**XP_046798929.1 – enoyl-CoA hydratase, mitochondrial isoform X1, Gallus gallus**

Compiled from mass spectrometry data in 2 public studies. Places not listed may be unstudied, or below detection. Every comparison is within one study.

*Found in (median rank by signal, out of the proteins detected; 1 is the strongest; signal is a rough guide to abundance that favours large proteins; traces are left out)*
DF-1 cells  rank 1100 of 2800 (1 study)
DF-1 cells (Gallus gallus with Infectious bursal disease virus)  rank 1200 of 2900 (1 study)
upper beak epithelium  rank 1000 of 1500 (1 study)